== Aedes aegypti GDH – Glutamate dehydrogenase (NAD(P)(+)) ==

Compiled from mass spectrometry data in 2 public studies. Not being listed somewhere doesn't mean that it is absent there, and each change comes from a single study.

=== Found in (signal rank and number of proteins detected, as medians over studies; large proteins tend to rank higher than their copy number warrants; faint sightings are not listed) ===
larva; no. 39 of 860 (1 study)
testis (Aedes aegypti with Wolbachia pipientis); no. 78 of 2400 (1 study)
adult female; no. 70 of 450 (1 study)

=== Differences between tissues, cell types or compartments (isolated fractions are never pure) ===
early embryo vs testis, in Aedes aegypti: 8.8x lower (n=3)